# Danio rerio synj2bp (synaptojanin 2 binding protein)

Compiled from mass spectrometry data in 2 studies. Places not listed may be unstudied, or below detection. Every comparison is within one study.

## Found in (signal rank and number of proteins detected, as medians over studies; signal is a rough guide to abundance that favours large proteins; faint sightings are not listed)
- ventricle — rank 1500 of 5000 (1 study)
- atrium — rank 1700 of 5300 (1 study)
- larval trunk — rank 2100 of 5700 (1 study)